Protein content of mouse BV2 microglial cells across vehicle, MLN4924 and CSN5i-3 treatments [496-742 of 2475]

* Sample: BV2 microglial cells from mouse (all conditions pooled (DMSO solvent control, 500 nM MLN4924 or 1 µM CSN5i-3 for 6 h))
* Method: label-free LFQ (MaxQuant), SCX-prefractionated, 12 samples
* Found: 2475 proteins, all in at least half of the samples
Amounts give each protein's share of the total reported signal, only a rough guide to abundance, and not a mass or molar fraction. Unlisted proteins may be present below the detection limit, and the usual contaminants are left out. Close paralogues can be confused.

RNA-splicing ligase RtcB homolog (Rtcb) [Q99LF4]: 0.026%; Proteasome subunit beta type-6 (Psmb6) [Q60692]: 0.026%; Neutrophil cytosol factor 2 (Ncf2) [O70145]: 0.026%; Ras-related protein Rab-14 (Rab14) [Q91V41]: 0.026%; Eukaryotic initiation factor 4A-III (Eif4a3) [Q91VC3]: 0.026%; 2-oxoglutarate dehydrogenase complex component E1 (Ogdh) [Q60597]: 0.026%; Myoferlin (Myof) [Q69ZN7]: 0.026%; Methionine--tRNA ligase, cytoplasmic (Mars1) [Q68FL6]: 0.026%; Calcyclin-binding protein (Cacybp) [Q9CXW3]: 0.026%; Proliferating cell nuclear antigen (Pcna) [P17918]: 0.025%; Proteasome subunit beta type-1 (Psmb1) [O09061]: 0.025%.
Small nuclear ribonucleoprotein Sm D2 (Snrpd2) [P62317]: 0.025%; Catalase (Cat) [P24270]: 0.025%; NADH-ubiquinone oxidoreductase 75 kDa subunit, mitochondrial (Ndufs1) [Q91VD9]: 0.025%; Heat shock protein 75 kDa, mitochondrial (Trap1) [Q9CQN1]: 0.025%; Coatomer subunit beta (Copb1) [Q9JIF7]: 0.025%; Glutamine--tRNA ligase (Qars1) [Q8BML9]: 0.025%; ATP-dependent 6-phosphofructokinase, platelet type (Pfkp) [Q9WUA3]: 0.025%; ATP synthase F(1) complex subunit delta, mitochondrial (Atp5f1d) [Q9D3D9]: 0.024%; Ubiquitin-conjugating enzyme E2 L3 (Ube2l3) [P68037]: 0.024%; ATP synthase F(0) complex subunit e, mitochondrial (Atp5me) [Q06185]: 0.024%; Peptidyl-prolyl cis-trans isomerase FKBP4 (Fkbp4) [P30416]: 0.024%.
26S proteasome regulatory subunit 10B (Psmc6) [P62334]: 0.024%; Splicing factor 3B subunit 1 (Sf3b1) [Q99NB9]: 0.024%; Eukaryotic translation initiation factor 3 subunit J-A (Eif3j1/Eif3j2) [Q3UGC7]: 0.024%; Non-selective voltage-gated ion channel VDAC3 (Vdac3) [Q60931]: 0.024%; Coatomer subunit alpha (Copa) [Q8CIE6]: 0.024%; NSFL1 cofactor p47 (Nsfl1c) [Q9CZ44]: 0.024%; High mobility group protein HMG-I/HMG-Y (Hmga1) [P17095]: 0.024%; CDGSH iron-sulfur domain-containing protein 1 (Cisd1) [Q91WS0]: 0.024%; Trifunctional enzyme subunit beta, mitochondrial (Hadhb) [Q99JY0]: 0.024%; Cytochrome b-c1 complex subunit 2, mitochondrial (Uqcrc2) [Q9DB77]: 0.024%; Enhancer of rudimentary homolog (Erh) [P84089]: 0.024%.
Actin-related protein 2/3 complex subunit 3 (Arpc3) [Q9JM76]: 0.024%; Monofunctional C1-tetrahydrofolate synthase, mitochondrial (Mthfd1l) [Q3V3R1]: 0.024%; Hippocalcin-like protein 1 (Hpcal1/Hpca) [P62748]: 0.024%; Charged multivesicular body protein 4b (Chmp4b) [Q9D8B3]: 0.024%; 26S proteasome non-ATPase regulatory subunit 8 (Psmd8) [Q9CX56]: 0.024%; Eukaryotic translation initiation factor 3 subunit F (Eif3f) [Q9DCH4]: 0.023%; Amino acid transporter heavy chain SLC3A2 (Slc3a2) [P10852]: 0.023%; Phospholipase A-2-activating protein (Plaa) [P27612]: 0.023%; Rho GDP-dissociation inhibitor 2 (Arhgdib) [Q61599]: 0.023%; Stomatin-like protein 2, mitochondrial (Stoml2) [Q99JB2]: 0.023%; Protein S100-A4 (S100a4) [P07091]: 0.023%.
Dipeptidyl peptidase 3 (Dpp3) [Q99KK7]: 0.023%; 116 kDa U5 small nuclear ribonucleoprotein component (Eftud2) [O08810]: 0.023%; NPC intracellular cholesterol transporter 2 (Npc2) [Q9Z0J0]: 0.023%; Alpha-galactosidase A (Gla) [P51569]: 0.023%; Disabled homolog 2 (Dab2) [P98078]: 0.023%; S-adenosylmethionine synthase isoform type-2 (Mat2a) [Q3THS6]: 0.023%; SH3 domain-binding glutamic acid-rich-like protein 3 (Sh3bgrl3) [Q91VW3]: 0.023%; Mitochondrial import inner membrane translocase subunit Tim13 (Timm13) [P62075]: 0.023%; Thioredoxin reductase 1, cytoplasmic (Txnrd1) [Q9JMH6]: 0.023%; Serine/threonine-protein kinase PAK 2 (Pak2) [Q8CIN4]: 0.022%; Ras-related protein Rab-11B (Rab11b/Rab11a) [P46638]: 0.022%.
Cytochrome c oxidase subunit 6C (Cox6c) [Q9CPQ1]: 0.022%; Cell division control protein 42 homolog (Cdc42) [P60766]: 0.022%; Host cell factor 1 (Hcfc1) [Q61191]: 0.022%; Small nuclear ribonucleoprotein-associated protein B (Snrpb/Snrpn) [P27048]: 0.022%; Cullin-associated NEDD8-dissociated protein 1 (Cand1) [Q6ZQ38]: 0.022%; 26S proteasome regulatory subunit 6A (Psmc3) [O88685]: 0.022%; Poly [ADP-ribose] polymerase 1 (Parp1) [P11103]: 0.022%; Lysine--tRNA ligase (Kars1) [Q99MN1]: 0.022%; Nucleolar protein 58 (Nop58) [Q6DFW4]: 0.022%; Thimet oligopeptidase (Thop1) [Q8C1A5]: 0.022%; 26S proteasome non-ATPase regulatory subunit 1 (Psmd1) [Q3TXS7]: 0.022%.
Adenylate kinase 4, mitochondrial (Ak4) [Q9WUR9]: 0.022%; Tyrosine-protein phosphatase non-receptor type substrate 1 (Sirpa) [P97797]: 0.022%; Lysozyme C-2 (Lyz2/Lyz1) [P08905]: 0.021%; Eukaryotic translation initiation factor 3 subunit G (Eif3g) [Q9Z1D1]: 0.021%; V-type proton ATPase 116 kDa subunit a 1 (Atp6v0a1) [Q9Z1G4]: 0.021%; 26S proteasome non-ATPase regulatory subunit 5 (Psmd5) [Q8BJY1]: 0.021%; Splicing factor 3A subunit 1 (Sf3a1) [Q8K4Z5]: 0.021%; RNA 2'-O-methyltransferase FBLL1 (Fbll1) [Q80WS3]: 0.021%; Nucleolar and coiled-body phosphoprotein 1 (Nolc1) [E9Q5C9]: 0.021%; Annexin A6 (Anxa6) [P14824]: 0.021%; Matrin-3 (Matr3) [Q8K310]: 0.021%.
ADP-ribosylation factor 1 (Arf1/Arf3/Arf2) [P84078]: 0.021%; Peptidyl-prolyl cis-trans isomerase D (Ppid) [Q9CR16]: 0.021%; Nuclear autoantigenic sperm protein (Nasp) [Q99MD9]: 0.021%; Small nuclear ribonucleoprotein Sm D1 (Snrpd1) [P62315]: 0.021%; Phosphoribosylformylglycinamidine synthase (Pfas) [Q5SUR0]: 0.021%; Programmed cell death protein 6 (Pdcd6) [P12815]: 0.021%; Tumor protein D54 (Tpd52l2) [Q9CYZ2]: 0.021%; Leucine-rich repeat-containing protein 47 (Lrrc47) [Q505F5]: 0.021%; Galactokinase (Galk1) [Q9R0N0]: 0.021%; Histone H1.4 (H1-4/H1-1) [P43274]: 0.02%; DNA repair nuclease/redox regulator APEX1 (Apex1) [P28352]: 0.02%.
Serine/arginine-rich splicing factor 3 (Srsf3) [P84104]: 0.02%; Ras-related protein Rab-6A (Rab6a/Rab6b) [P35279]: 0.02%; U2 small nuclear ribonucleoprotein A' (Snrpa1) [P57784]: 0.02%; 4-trimethylaminobutyraldehyde dehydrogenase (Aldh9a1) [Q9JLJ2]: 0.02%; Long-chain-fatty-acid--CoA ligase 1 (Acsl1) [P41216]: 0.02%; Heterogeneous nuclear ribonucleoprotein L-like (Hnrnpll) [Q921F4]: 0.02%; Proteasome activator complex subunit 2 (Psme2) [P97372]: 0.02%; Guanine nucleotide-binding protein G(I)/G(S)/G(T) subunit beta-1 (Gnb1) [P62874]: 0.02%; Cytochrome c oxidase subunit 4 isoform 1, mitochondrial (Cox4i1) [P19783]: 0.02%; Copper transport protein ATOX1 (Atox1) [O08997]: 0.02%; Ran-specific GTPase-activating protein (Ranbp1) [P34022]: 0.02%.
Presequence protease, mitochondrial (Pitrm1) [Q8K411]: 0.019%; E3 SUMO-protein ligase RanBP2 (Ranbp2) [Q9ERU9]: 0.019%; Serpin B6 (Serpinb6) [Q60854]: 0.019%; Protein RRP5 homolog (Pdcd11) [Q6NS46]: 0.019%; NADH-cytochrome b5 reductase 3 (Cyb5r3) [Q9DCN2]: 0.019%; Coatomer subunit delta (Arcn1) [Q5XJY5]: 0.019%; H/ACA ribonucleoprotein complex subunit DKC1 (Dkc1) [Q9ESX5]: 0.019%; Cation-dependent mannose-6-phosphate receptor (M6pr) [P24668]: 0.019%; Ubiquitin-fold modifier 1 (Ufm1) [P61961]: 0.019%; Lamin-B1 (Lmnb1) [P14733]: 0.019%; Glucosidase 2 subunit beta (Prkcsh) [O08795]: 0.019%.
Myotrophin (Mtpn) [P62774]: 0.019%; Lysosomal acid glucosylceramidase (Gba1) [P17439]: 0.018%; Constitutive coactivator of PPAR-gamma-like protein 1 (FAM120A) [Q6A0A9]: 0.018%; Eukaryotic translation initiation factor 3 subunit I (Eif3i) [Q9QZD9]: 0.018%; Peptidyl-prolyl cis-trans isomerase FKBP2 (Fkbp2) [P45878]: 0.018%; Ferritin light chain 1 (Ftl1) [P29391]: 0.018%; Pre-mRNA-processing factor 19 (Prpf19) [Q99KP6]: 0.018%; Eukaryotic translation initiation factor 4 gamma 2 (Eif4g2) [Q62448]: 0.018%; Phosphoenolpyruvate carboxykinase [GTP], mitochondrial (Pck2) [Q8BH04]: 0.018%; V-type proton ATPase subunit F (Atp6v1f) [Q9D1K2]: 0.018%; S-methyl-5'-thioadenosine phosphorylase (Mtap) [Q9CQ65]: 0.018%.
Dynamin-2 (Dnm2) [P39054]: 0.018%; Protein transport protein Sec31A (Sec31a) [Q3UPL0]: 0.018%; EH domain-containing protein 4 (Ehd4) [Q9EQP2]: 0.018%; GrpE protein homolog 1, mitochondrial (Grpel1) [Q99LP6]: 0.018%; Dolichyl-diphosphooligosaccharide--protein glycosyltransferase subunit 2 (Rpn2) [Q9DBG6]: 0.018%; Insulin-degrading enzyme (Ide) [Q9JHR7]: 0.018%; Acyl-coenzyme A thioesterase 9, mitochondrial (Acot9/Acot10) [Q9R0X4]: 0.018%; Ribosomal L1 domain-containing protein 1 (Rsl1d1) [Q8BVY0]: 0.017%; Proteasome subunit beta type-7 (Psmb7) [P70195]: 0.017%; Pyridoxal kinase (Pdxk) [Q8K183]: 0.017%; Mitochondrial import inner membrane translocase subunit TIM44 (Timm44) [O35857]: 0.017%.
Oxysterol-binding protein-related protein 8 (Osbpl8) [B9EJ86]: 0.017%; Thioredoxin domain-containing protein 5 (Txndc5) [Q91W90]: 0.017%; Peroxisomal multifunctional enzyme type 2 (Hsd17b4) [P51660]: 0.017%; 26S proteasome non-ATPase regulatory subunit 6 (Psmd6) [Q99JI4]: 0.017%; Succinate--CoA ligase [ADP/GDP-forming] subunit alpha, mitochondrial (Suclg1) [Q9WUM5]: 0.017%; 55 kDa erythrocyte membrane protein (Mpp1) [P70290]: 0.017%; Inositol-3-phosphate synthase 1 (Isyna1) [Q9JHU9]: 0.017%; Basigin (Bsg) [P18572]: 0.017%; Histone H1.0 (H1-0) [P10922]: 0.017%; Ras-related protein Rab-5C (Rab5c) [P35278]: 0.017%; Casein kinase II subunit alpha (Csnk2a1) [Q60737]: 0.017%.
Multifunctional protein CAD (Cad) [B2RQC6]: 0.017%; ATP-dependent 6-phosphofructokinase, liver type (Pfkl) [P12382]: 0.017%; Thioredoxin-like protein 1 (Txnl1) [Q8CDN6]: 0.017%; RNA-binding protein 39 (Rbm39) [Q8VH51]: 0.017%; Glyoxalase domain-containing protein 4 (Glod4) [Q9CPV4]: 0.017%; Succinate--CoA ligase [GDP-forming] subunit beta, mitochondrial (Suclg2) [Q9Z2I8]: 0.017%; Stalled ribosome sensor GCN1 (Gcn1) [E9PVA8]: 0.017%; Succinate dehydrogenase [ubiquinone] iron-sulfur subunit, mitochondrial (Sdhb) [Q9CQA3]: 0.017%; Small COPII coat GTPase SAR1B (Sar1b) [Q9CQC9]: 0.017%; Insulin-like growth factor 2 mRNA-binding protein 3 (Igf2bp3) [Q9CPN8]: 0.017%; U1 small nuclear ribonucleoprotein A (Snrpa) [Q62189]: 0.017%.
Vesicle-fusing ATPase (Nsf) [P46460]: 0.017%; Gag-Pol polyprotein (Q1KYL9): 0.017%; Flavin reductase (NADPH) (Blvrb) [Q923D2]: 0.017%; Vesicle-associated membrane protein-associated protein B (Vapb) [Q9QY76]: 0.017%; 26S proteasome non-ATPase regulatory subunit 4 (Psmd4) [O35226]: 0.016%; U1 small nuclear ribonucleoprotein 70 kDa (Snrnp70) [Q62376]: 0.016%; Elongin-C (Eloc) [P83940]: 0.016%; ADP-sugar pyrophosphatase (Nudt5) [Q9JKX6]: 0.016%; LIM and SH3 domain protein 1 (Lasp1) [Q61792]: 0.016%; Mesencephalic astrocyte-derived neurotrophic factor (Manf) [Q9CXI5]: 0.016%; Serrate RNA effector molecule homolog (Srrt) [Q99MR6]: 0.016%.
Protein arginine N-methyltransferase 5 (Prmt5) [Q8CIG8]: 0.016%; Endoplasmic reticulum resident protein 44 (Erp44) [Q9D1Q6]: 0.016%; Chloride intracellular channel protein 4 (Clic4) [Q9QYB1]: 0.016%; RNA-binding protein Raly (Raly) [Q64012]: 0.016%; Eukaryotic peptide chain release factor GTP-binding subunit ERF3A (Gspt1/Gspt2) [Q8R050]: 0.016%; Myristoylated alanine-rich C-kinase substrate (Marcks) [P26645]: 0.016%; Acidic leucine-rich nuclear phosphoprotein 32 family member E (Anp32e) [P97822]: 0.016%; Procollagen galactosyltransferase 1 (Colgalt1) [Q8K297]: 0.016%; Proteasome subunit beta type-2 (Psmb2) [Q9R1P3]: 0.016%; Sialidase-1 (Neu1) [O35657]: 0.016%; Ornithine aminotransferase, mitochondrial (Oat) [P29758]: 0.016%.
SAP domain-containing ribonucleoprotein (Sarnp) [Q9D1J3]: 0.016%; NADH dehydrogenase [ubiquinone] 1 alpha subcomplex subunit 8 (Ndufa8) [Q9DCJ5]: 0.016%; Eukaryotic translation initiation factor 3 subunit H (Eif3h) [Q91WK2]: 0.016%; Aminoacyl tRNA synthase complex-interacting multifunctional protein 1 (Aimp1) [P31230]: 0.015%; Sorting nexin-1 (Snx1) [Q9WV80]: 0.015%; 26S proteasome non-ATPase regulatory subunit 13 (Psmd13) [Q9WVJ2]: 0.015%; Histone-binding protein RBBP7 (Rbbp7) [Q60973]: 0.015%; Argininosuccinate synthase (Ass1) [P16460]: 0.015%; Regulator of nonsense transcripts 1 (Upf1) [Q9EPU0]: 0.015%; Apoptosis inhibitor 5 (Api5) [O35841]: 0.015%; Sorbitol dehydrogenase (Sord) [Q64442]: 0.015%.
Xanthine dehydrogenase/oxidase (Xdh) [Q00519]: 0.015%; Dipeptidyl peptidase 2 (Dpp7) [Q9ET22]: 0.015%; Reticulon-4 (Rtn4) [Q99P72]: 0.015%; Sterol O-acyltransferase 1 (Soat1) [Q61263]: 0.015%; Isovaleryl-CoA dehydrogenase, mitochondrial (Ivd) [Q9JHI5]: 0.015%; Poly(U)-binding-splicing factor PUF60 (Puf60) [Q3UEB3]: 0.015%; N-acetylglucosamine-6-sulfatase (Gns) [Q8BFR4]: 0.015%; Plasma membrane calcium-transporting ATPase 1 (Atp2b1) [G5E829]: 0.015%; Adhesion G protein-coupled receptor E1 (Adgre1) [Q61549]: 0.015%; Pre-mRNA-processing-splicing factor 8 (Prpf8) [Q99PV0]: 0.015%; GMP synthase [glutamine-hydrolyzing] (Gmps) [Q3THK7]: 0.015%.
Receptor-type tyrosine-protein phosphatase C (Ptprc) [P06800]: 0.015%; Low molecular weight phosphotyrosine protein phosphatase (Acp1) [Q9D358]: 0.015%; Selenocysteine lyase (Scly) [Q9JLI6]: 0.015%; Hsp90 co-chaperone Cdc37 (Cdc37) [Q61081]: 0.015%; Alpha-actinin-1 (Actn1) [Q7TPR4]: 0.015%; Glucosamine-6-phosphate deaminase 1 (Gnpda1) [O88958]: 0.015%; Integrin beta-1 (Itgb1) [P09055]: 0.015%; AP-3 complex subunit beta-1 (Ap3b1) [Q9Z1T1]: 0.015%; Small nuclear ribonucleoprotein G (Snrpg) [P62309]: 0.015%; Protein canopy homolog 2 (Cnpy2) [Q9QXT0]: 0.015%; Fatty acid-binding protein, adipocyte (Fabp4) [P04117]: 0.015%.
Aminopeptidase B (Rnpep) [Q8VCT3]: 0.015%; Ribose-phosphate pyrophosphokinase 1 (Prps1) [Q9D7G0]: 0.014%; Cytosol aminopeptidase (Lap3) [Q9CPY7]: 0.014%; UMP-CMP kinase (Cmpk1) [Q9DBP5]: 0.014%; Pyrroline-5-carboxylate reductase 2 (Pycr2) [Q922Q4]: 0.014%; Beta-hexosaminidase subunit beta (Hexb) [P20060]: 0.014%; Sodium/potassium-transporting ATPase subunit beta-3 (Atp1b3) [P97370]: 0.014%; Pyruvate carboxylase, mitochondrial (Pc) [Q05920]: 0.014%; H-2 class I histocompatibility antigen, D-B alpha chain (H2-D1) [P01899]: 0.014%; 3-ketoacyl-CoA thiolase, mitochondrial (Acaa2) [Q8BWT1]: 0.014%; Mitochondrial carrier homolog 2 (Mtch2) [Q791V5]: 0.014%.
Protein SGT1 homolog (Sugt1) [Q9CX34]: 0.014%; Cytoplasmic dynein 1 intermediate chain 2 (Dync1i2) [O88487]: 0.014%; Kinesin-1 heavy chain (Kif5b) [Q61768]: 0.014%; Electrogenic aspartate/glutamate antiporter SLC25A13, mitochondrial (Slc25a13) [Q9QXX4]: 0.014%; THO complex subunit 4 (Alyref/Alyref2) [O08583]: 0.014%; Alpha-soluble NSF attachment protein (Napa) [Q9DB05]: 0.014%; Coronin-1C (Coro1c) [Q9WUM4]: 0.014%; Splicing factor 3B subunit 3 (Sf3b3) [Q921M3]: 0.014%; AP-2 complex subunit alpha-1 (Ap2a1) [P17426]: 0.014%; Na(+)/H(+) exchange regulatory cofactor NHE-RF1 (Nherf1) [P70441]: 0.014%; Nuclear migration protein nudC (Nudc) [O35685]: 0.014%.
Branched-chain-amino-acid aminotransferase, mitochondrial (Bcat2) [O35855]: 0.014%; Histidine--tRNA ligase, cytoplasmic (Hars1) [Q61035]: 0.014%; NADH dehydrogenase [ubiquinone] 1 alpha subcomplex subunit 6 (Ndufa6) [Q9CQZ5]: 0.014%; CD44 antigen (Cd44) [Q3UNN2]: 0.014%; Inorganic pyrophosphatase (Ppa1) [Q9D819]: 0.013%; Eukaryotic translation initiation factor 2A (Eif2a) [Q8BJW6]: 0.013%; Nuclear pore complex protein Nup93 (Nup93) [Q8BJ71]: 0.013%; Eukaryotic translation initiation factor 5B (Eif5b) [Q05D44]: 0.013%; Small ubiquitin-related modifier 2 (Sumo2) [P61957]: 0.013%; Heterogeneous nuclear ribonucleoprotein U-like protein 2 (Hnrnpul2) [Q00PI9]: 0.013%; Methylthioribose-1-phosphate isomerase (Mri1) [Q9CQT1]: 0.013%.
Transportin-1 (Tnpo1) [Q8BFY9]: 0.013%; Protein arginine N-methyltransferase 1 (Prmt1) [Q9JIF0]: 0.013%; ATP synthase peripheral stalk subunit F6, mitochondrial (Atp5pf) [P97450]: 0.013%; Ran GTPase-activating protein 1 (Rangap1) [P46061]: 0.013%; DNA replication licensing factor MCM4 (Mcm4) [P49717]: 0.013%.